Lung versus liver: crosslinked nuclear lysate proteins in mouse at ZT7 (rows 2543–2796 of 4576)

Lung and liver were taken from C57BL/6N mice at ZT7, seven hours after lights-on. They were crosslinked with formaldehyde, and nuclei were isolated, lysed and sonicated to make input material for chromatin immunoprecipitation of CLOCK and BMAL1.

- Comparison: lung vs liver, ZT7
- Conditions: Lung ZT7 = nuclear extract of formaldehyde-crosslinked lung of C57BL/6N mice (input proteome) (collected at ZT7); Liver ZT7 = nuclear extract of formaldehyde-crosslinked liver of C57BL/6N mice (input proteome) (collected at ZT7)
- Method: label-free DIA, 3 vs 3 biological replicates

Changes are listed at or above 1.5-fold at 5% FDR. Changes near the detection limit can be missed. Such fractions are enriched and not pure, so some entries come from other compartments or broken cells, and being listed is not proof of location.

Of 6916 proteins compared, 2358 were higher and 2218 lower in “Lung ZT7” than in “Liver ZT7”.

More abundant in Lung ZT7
Gene	Protein name	Fold change	Same direction in
Prkar1a	cAMP-dependent protein kinase type I-alpha regulatory subunit	3.3x	3/3
Lgals3bp	Galectin-3-binding protein	3.3x	3/3
Slk	STE20-like serine/threonine-protein kinase	3.3x	3/3
Prkcd	Protein kinase C delta type	3.3x	3/3
Ndufs1	NADH-ubiquinone oxidoreductase 75 kDa subunit, mitochondrial	3.2x	3/3
Msrb2	Methionine-R-sulfoxide reductase B2, mitochondrial	3.2x	3/3
Cdr2l	Cerebellar degeneration-related protein 2-like	3.2x	3/3
Rab1a	Ras-related protein Rab-1A	3.2x	3/3
Itih3	Inter-alpha-trypsin inhibitor heavy chain H3	3.2x	3/3
Wbp2	WW domain-binding protein 2	3.2x	3/3
Sptlc1	Serine palmitoyltransferase 1	3.2x	3/3
Tprg1l	Tumor protein p63-regulated gene 1-like protein	3.2x	3/3
Nln	Neurolysin, mitochondrial	3.2x	3/3
Fnta	Protein farnesyltransferase/geranylgeranyltransferase type-1 subunit alpha	3.2x	3/3
Apmap	Adipocyte plasma membrane-associated protein	3.2x	3/3
Nudcd3	NudC domain-containing protein 3	3.2x	3/3
Stxbp2	Syntaxin-binding protein 2	3.2x	3/3
Snx6	Sorting nexin-6	3.2x	3/3
Tmem87a	Transmembrane protein 87A	3.2x	3/3
Map7d1	MAP7 domain-containing protein 1	3.2x	3/3
Gramd4	GRAM domain-containing protein 4	3.2x	3/3
Vav1	Proto-oncogene vav	3.2x	3/3
Atp1a1	Sodium/potassium-transporting ATPase subunit alpha-1	3.2x	3/3
Tcf4	Transcription factor 4	3.2x	3/3
Abcb1a	ATP-dependent translocase ABCB1	3.2x	3/3
Grb2	Growth factor receptor-bound protein 2	3.2x	3/3
Lratd2	LRAT domain containing 1	3.2x	3/3
Trim3	Tripartite motif-containing protein 3	3.2x	3/3
Agap3	Arf-GAP with GTPase, ANK repeat and PH domain-containing protein 3	3.2x	3/3
Asah1	Acid ceramidase	3.2x	3/3
Nudt9	ADP-ribose pyrophosphatase, mitochondrial	3.2x	3/3
Arfip1	Arfaptin-1	3.2x	3/3
Ncf1	Neutrophil cytosol factor 1	3.2x	3/3
Cdh1	Cadherin-1	3.2x	3/3
Rab6a	Ras-related protein Rab-6A	3.2x	3/3
Pepd	Xaa-Pro dipeptidase	3.2x	3/3
Lrch3	DISP complex protein LRCH3	3.2x	3/3
Pygb	Glycogen phosphorylase, brain form	3.2x	3/3
Necap2	Adaptin ear-binding coat-associated protein 2	3.2x	3/3
Sav1	Protein salvador homolog 1	3.2x	3/3
Ncf4	Neutrophil cytosol factor 4	3.1x	3/3
Slc43a2	Large neutral amino acids transporter small subunit 4	3.1x	3/3
Ptgs1	Prostaglandin G/H synthase 1	3.1x	3/3
Orai1	Calcium release-activated calcium channel protein 1	3.1x	3/3
Dnajc24	DnaJ homolog subfamily C member 24	3.1x	3/3
Ank3	Ankyrin-3	3.1x	3/3
Nisch	Nischarin	3.1x	3/3
Apbb1ip	Amyloid beta A4 precursor protein-binding family B member 1-interacting protein	3.1x	3/3
Vdac3	Non-selective voltage-gated ion channel VDAC3	3.1x	3/3
Ptpn14	Tyrosine-protein phosphatase non-receptor type 14	3.1x	3/3
Ces1c	Carboxylesterase 1C	3.1x	3/3
Hmgn1	Non-histone chromosomal protein HMG-14	3.1x	3/3
Tinagl1	Tubulointerstitial nephritis antigen-like	3.1x	3/3
Gda	Guanine deaminase	3.1x	3/3
Rps6ka1	Ribosomal protein S6 kinase alpha-1	3.1x	3/3
Hcls1	Hematopoietic lineage cell-specific protein	3.1x	3/3
Pkn1	Serine/threonine-protein kinase N1	3.1x	3/3
Pfkfb2	6-phosphofructo-2-kinase/fructose-2,6-bisphosphatase 2	3.1x	3/3
Ndufs8	NADH dehydrogenase [ubiquinone] iron-sulfur protein 8, mitochondrial	3.1x	3/3
Camk2g	Calcium/calmodulin-dependent protein kinase type II subunit gamma	3.1x	3/3
Bicd2	Protein bicaudal D homolog 2	3.1x	3/3
Specc1l	Cytospin-A	3.1x	3/3
Glg1	Golgi apparatus protein 1	3.1x	3/3
Rab11fip2	Rab11 family-interacting protein 2	3.1x	3/3
Nedd4l	E3 ubiquitin-protein ligase NEDD4-like	3.1x	3/3
Upp1	Uridine phosphorylase 1	3.1x	3/3
Capn1	Calpain-1 catalytic subunit	3.1x	3/3
Rragc	Ras-related GTP-binding protein C	3.1x	3/3
Tor4a	Torsin-4A	3x	3/3
Bin1	Myc box-dependent-interacting protein 1	3x	3/3
Fnbp1	Formin-binding protein 1	3x	3/3
Rab5a	Ras-related protein Rab-5A	3x	3/3
Ppp5c	Serine/threonine-protein phosphatase 5	3x	3/3
Plpp3	Phospholipid phosphatase 3	3x	3/3
Fga	Fibrinogen alpha chain	3x	3/3
F10	Coagulation factor X	3x	3/3
Ppp3cb	Serine/threonine-protein phosphatase 2B catalytic subunit beta isoform	3x	3/3
Fes	Tyrosine-protein kinase Fes/Fps	3x	3/3
Prkab2	5'-AMP-activated protein kinase subunit beta-2	3x	3/3
Lpp	Lipoma-preferred partner homolog	3x	3/3
Dnaja4	DnaJ homolog subfamily A member 4	3x	3/3
Trip6	Thyroid receptor-interacting protein 6	3x	3/3
Rufy2	RUN and FYVE domain-containing protein 2	3x	3/3
Ptar1	Protein prenyltransferase alpha subunit repeat containing 1	3x	3/3
Pbxip1	Pre-B-cell leukemia transcription factor-interacting protein 1	3x	3/3
Rab5c	Ras-related protein Rab-5C	3x	3/3
Oxr1	Oxidation resistance protein 1	3x	3/3
Ankrd54	Ankyrin repeat domain-containing protein 54	3x	3/3
Mapkapk3	MAP kinase-activated protein kinase 3	3x	3/3
Lrch4	Leucine-rich repeat and calponin homology domain-containing protein 4	3x	3/3
Fxn	Frataxin, mitochondrial	3x	3/3
Acyp1	Acylphosphatase-1	3x	3/3
Erich3	Glutamate rich 3	3x	3/3
P33monox	Putative monooxygenase p33MONOX	3x	3/3
Uaca	Uveal autoantigen with coiled-coil domains and ankyrin repeats	3x	3/3
Pip4p1	Type 1 phosphatidylinositol 4,5-bisphosphate 4-phosphatase	3x	3/3
Poglut2	Protein O-glucosyltransferase 2	3x	3/3
Nsfl1c	NSFL1 cofactor p47	3x	3/3
Tanc1	Protein TANC1	3x	3/3
Map4k2	Mitogen-activated protein kinase kinase kinase kinase 2	3x	3/3
Agk	Acylglycerol kinase, mitochondrial	3x	3/3
Fas	Tumor necrosis factor receptor superfamily member 6	3x	3/3
Tpd52	Tumor protein D52	3x	3/3
Lrrc8a	Volume-regulated anion channel subunit LRRC8A	3x	3/3
Rab7a	Ras-related protein Rab-7a	3x	3/3
H2-Q7/H2-Q9	H-2 class I histocompatibility antigen, Q7 alpha chain	3x	3/3
Ptpn9	Tyrosine-protein phosphatase non-receptor type 9	3x	3/3
Rps6ka4	Ribosomal protein S6 kinase alpha-4	3x	3/3
Prkacb	cAMP-dependent protein kinase catalytic subunit beta	3x	3/3
Dennd2b	DENN domain-containing protein 2B	3x	3/3
Unc119b	Protein unc-119 homolog B	3x	3/3
Igfbp5	Insulin-like growth factor-binding protein 5	3x	3/3
Pxn	Paxillin	3x	3/3
Pip5k1a	Phosphatidylinositol 4-phosphate 5-kinase type-1 alpha	3x	3/3
Lrrc8c	Volume-regulated anion channel subunit LRRC8C	3x	3/3
Magi3	Membrane-associated guanylate kinase, WW and PDZ domain-containing protein 3	2.9x	3/3
Strip1	Striatin-interacting protein 1	2.9x	3/3
Ca8	Carbonic anhydrase-related protein	2.9x	3/3
Fam3c	Protein FAM3C	2.9x	3/3
Parp4	Protein mono-ADP-ribosyltransferase PARP4	2.9x	3/3
Bag2	BAG family molecular chaperone regulator 2	2.9x	3/3
Hnmt	Histamine N-methyltransferase	2.9x	3/3
Pde6d	Retinal rod rhodopsin-sensitive cGMP 3',5'-cyclic phosphodiesterase subunit delta	2.9x	3/3
Pfdn1	Prefoldin subunit 1	2.9x	3/3
Gimap5	GTPase IMAP family member 5	2.9x	3/3
Sh3bp1	SH3 domain-binding protein 1	2.9x	3/3
Dctn4	Dynactin subunit 4	2.9x	3/3

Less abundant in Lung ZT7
Symbol	Protein	Fold change	Same direction in
Eif3a	Eukaryotic translation initiation factor 3 subunit A	2.6x	3/3
Slc25a10	Mitochondrial dicarboxylate carrier	2.6x	3/3
Pelo	Protein pelota homolog	2.6x	3/3
Utp14a	U3 small nucleolar RNA-associated protein 14 homolog A	2.6x	3/3
Nsun4	5-cytosine rRNA methyltransferase NSUN4	2.6x	3/3
Pnisr	Arginine/serine-rich protein PNISR	2.6x	3/3
Macroh2a1	Core histone macro-H2A.1	2.6x	3/3
Bysl	Bystin	2.6x	3/3
Gpatch11	G patch domain-containing protein 11	2.6x	3/3
Rbm33	RNA-binding protein 33	2.6x	3/3
Trex1	Three-prime repair exonuclease 1	2.6x	3/3
G3bp1	Ras GTPase-activating protein-binding protein 1	2.6x	3/3
Etfdh	Electron transfer flavoprotein-ubiquinone oxidoreductase, mitochondrial	2.6x	3/3
Smyd3	Histone-lysine N-methyltransferase SMYD3	2.6x	3/3
Gpatch8	G patch domain-containing protein 8	2.6x	3/3
Evi5	Ecotropic viral integration site 5 protein	2.6x	3/3
Tarbp2	RISC-loading complex subunit TARBP2	2.6x	2/2
Odr4	Protein odr-4 homolog	2.6x	3/3
Eif2b3	Eukaryotic translation initiation factor 2B, subunit 3	2.6x	3/3
Aarsd1	Alanyl-tRNA editing protein Aarsd1	2.6x	3/3
Tp53inp2	Tumor protein p53-inducible nuclear protein 2	2.6x	3/3
Wdr74	WD repeat-containing protein 74	2.6x	2/2
Mipep	Mitochondrial intermediate peptidase	2.6x	3/3
Znf622	Cytoplasmic 60S subunit biogenesis factor ZNF622	2.6x	3/3
Cept1	Choline/ethanolaminephosphotransferase 1	2.6x	3/3
Miga2	Mitoguardin 2	2.6x	3/3
Rbm42	RNA-binding protein 42	2.6x	3/3
Mrpl23	Large ribosomal subunit protein uL23m	2.6x	3/3
Epm2aip1	EPM2A-interacting protein 1	2.6x	3/3
Grb14	Growth factor receptor-bound protein 14	2.6x	3/3
Vangl2	Vang-like protein 2	2.6x	3/3
Isy1	Pre-mRNA-splicing factor ISY1 homolog	2.6x	3/3
Nup160	Nuclear pore complex protein Nup160	2.6x	3/3
Nup188	Nucleoporin NUP188	2.6x	3/3
Mrpl48	Large ribosomal subunit protein mL48	2.6x	3/3
Wdr33	pre-mRNA 3' end processing protein WDR33	2.6x	3/3
Dnajc2	DnaJ homolog subfamily C member 2	2.5x	3/3
Slc25a17	Peroxisomal membrane protein PMP34	2.5x	3/3
Nomo1	BOS complex subunit NOMO1	2.5x	3/3
Eif2b4	Translation initiation factor eIF2B subunit delta	2.5x	3/3
rp9	Retinitis pigmentosa 9 protein homolog	2.5x	3/3
Fkbp11	Peptidyl-prolyl cis-trans isomerase FKBP11	2.5x	3/3
Mrps34	Small ribosomal subunit protein mS34	2.5x	3/3
Ddx21	Nucleolar RNA helicase 2	2.5x	3/3
Gtf2h1	General transcription factor IIH subunit 1	2.5x	3/3
Polr1a	DNA-directed RNA polymerase I subunit RPA1	2.5x	2/2
Sec23a	Protein transport protein Sec23A	2.5x	3/3
Tpmt	Thiopurine S-methyltransferase	2.5x	3/3
Cacul1	CDK2-associated and cullin domain-containing protein 1	2.5x	3/3
Suz12	Polycomb protein Suz12	2.5x	3/3
Pja1	E3 ubiquitin-protein ligase Praja-1	2.5x	3/3
Prpf8	Pre-mRNA-processing-splicing factor 8	2.5x	3/3
Cpox	Oxygen-dependent coproporphyrinogen-III oxidase, mitochondrial	2.5x	3/3
Nmt1	Glycylpeptide N-tetradecanoyltransferase 1	2.5x	3/3
Ugp2	UTP--glucose-1-phosphate uridylyltransferase	2.5x	3/3
Gtf2h4	General transcription factor IIH subunit 4	2.5x	2/2
Ift81	Intraflagellar transport protein 81 homolog	2.5x	3/3
Hbs1l	HBS1-like protein	2.5x	3/3
Tsr1	Pre-rRNA-processing protein TSR1 homolog	2.5x	3/3
Trmt1l	tRNA (guanine(27)-N(2))-dimethyltransferase	2.5x	3/3
Ddx20	Probable ATP-dependent RNA helicase DDX20	2.5x	3/3
Pars2	Probable proline--tRNA ligase, mitochondrial	2.5x	2/2
Vav2	Guanine nucleotide exchange factor VAV2	2.5x	3/3
Mrpl43	Large ribosomal subunit protein mL43	2.5x	3/3
Tars2	Threonine--tRNA ligase, mitochondrial	2.5x	3/3
Eif3g	Eukaryotic translation initiation factor 3 subunit G	2.5x	3/3
Nadk	NAD kinase	2.5x	3/3
Mad1l1	Mitotic spindle assembly checkpoint protein MAD1	2.5x	3/3
Znf768	Zinc finger protein 768	2.5x	2/2
Dap3	Small ribosomal subunit protein mS29	2.5x	3/3
Nsd3	Histone-lysine N-methyltransferase NSD3	2.5x	3/3
Polrmt	DNA-directed RNA polymerase, mitochondrial	2.5x	3/3
Eef1d	Elongation factor 1-delta	2.5x	3/3
Kpna1	Importin subunit alpha-5	2.5x	3/3
Rps29	Small ribosomal subunit protein uS14	2.5x	3/3
Alkbh5	RNA demethylase ALKBH5	2.5x	3/3
Ifrd2	Interferon-related developmental regulator 2	2.5x	2/2
Eef1e1	Eukaryotic translation elongation factor 1 epsilon-1	2.5x	3/3
Zc3hc1	Zinc finger C3HC-type protein 1	2.5x	3/3
Prp4k	Serine/threonine-protein kinase PRP4 homolog	2.5x	3/3
Tmem120a	Transmembrane protein 120A	2.5x	2/2
Srsf7	Serine/arginine-rich splicing factor 7	2.5x	3/3
Gigyf2	GRB10-interacting GYF protein 2	2.5x	3/3
Phf5a	PHD finger-like domain-containing protein 5A	2.5x	3/3
Slc16a10	Monocarboxylate transporter 10	2.5x	3/3
Tex10	Testis-expressed protein 10	2.5x	3/3
Mrpl22	Large ribosomal subunit protein uL22m	2.5x	3/3
Farsb	Phenylalanine--tRNA ligase beta subunit	2.5x	3/3
Srsf6	Serine/arginine-rich splicing factor 6	2.5x	3/3
Rbm17	Splicing factor 45	2.5x	3/3
Pafah2	Platelet-activating factor acetylhydrolase 2, cytoplasmic	2.5x	3/3
Mmaa	Methylmalonic aciduria type A homolog, mitochondrial	2.5x	3/3
Ddost	Dolichyl-diphosphooligosaccharide--protein glycosyltransferase 48 kDa subunit	2.5x	3/3
Fhit	Bis(5'-adenosyl)-triphosphatase	2.5x	3/3
Dennd4a	DENN/MADD domain containing 4A	2.5x	3/3
Bmal1	Basic helix-loop-helix ARNT-like protein 1	2.5x	2/2
Orm1	Alpha-1-acid glycoprotein 1	2.5x	3/3
Anks3	Ankyrin repeat and SAM domain-containing protein 3	2.5x	3/3
Cd1d1	Antigen-presenting glycoprotein CD1d1	2.5x	3/3
Mocs2	Molybdopterin synthase catalytic subunit	2.5x	3/3
Dicer1	Endoribonuclease Dicer	2.5x	3/3
Wtap	Pre-mRNA-splicing regulator WTAP	2.5x	3/3
Iars1	Isoleucine--tRNA ligase, cytoplasmic	2.4x	3/3
Celf1	CUGBP Elav-like family member 1	2.4x	3/3
Timm13	Mitochondrial import inner membrane translocase subunit Tim13	2.4x	3/3
Wdr18	WD repeat-containing protein 18	2.4x	3/3
Ttc13	Tetratricopeptide repeat domain 13	2.4x	3/3
Igf2bp3	Insulin-like growth factor 2 mRNA-binding protein 3	2.4x	3/3
Srek1	Splicing regulatory glutamine/lysine-rich protein 1	2.4x	3/3
Chchd2	Coiled-coil-helix-coiled-coil-helix domain-containing protein 2	2.4x	3/3
Prorp	Mitochondrial ribonuclease P catalytic subunit	2.4x	2/2
Gopc	Golgi-associated PDZ and coiled-coil motif-containing protein	2.4x	3/3
Prpf3	U4/U6 small nuclear ribonucleoprotein Prp3	2.4x	3/3
Cactin	Splicing factor Cactin	2.4x	3/3
Znf655	Zinc finger protein 655	2.4x	2/2
Sf3b6	Splicing factor 3B subunit 6	2.4x	3/3
Hnf1b	Hepatocyte nuclear factor 1-beta	2.4x	3/3
Eif3f	Eukaryotic translation initiation factor 3 subunit F	2.4x	3/3
Sf3b1	Splicing factor 3B subunit 1	2.4x	3/3
Rbm25	RNA-binding protein 25	2.4x	3/3
Phf3	PHD finger protein 3	2.4x	3/3
Ddx41	Probable ATP-dependent RNA helicase DDX41	2.4x	3/3
Rbm5	RNA-binding protein 5	2.4x	3/3
Poldip2	Polymerase delta-interacting protein 2	2.4x	3/3
Pex11b	Peroxisomal membrane protein 11B	2.4x	3/3
Pcf11	Pre-mRNA cleavage complex 2 protein Pcf11	2.4x	3/3
Ptbp3	Polypyrimidine tract-binding protein 3	2.4x	3/3